== Danio rerio ppp2cb (Serine/threonine-protein phosphatase) ==

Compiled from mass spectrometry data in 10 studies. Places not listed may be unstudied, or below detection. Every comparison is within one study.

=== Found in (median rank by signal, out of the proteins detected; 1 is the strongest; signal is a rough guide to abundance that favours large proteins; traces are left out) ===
  PAC2 cells  #660 of 6400 (1 study)
  telencephalon  #250 of 700 (1 study)
  endothelial cells  #430 of 2000 (1 study)
  liver  #810 of 5200 (1 study)
  atrium  #890 of 5300 (1 study)
  tectum and habenula  #330 of 720 (1 study)
  embryo  #810 of 3800 (1 study)
  larval trunk  #990 of 5700 (1 study)
  testis  #440 of 1100 (1 study)
  eye  #710 of 2700 (1 study)
  medulla oblongata  #350 of 580 (1 study)
  ventricle  #1100 of 5000 (1 study)
  gastrointestinal tract  #1100 of 1700 (1 study)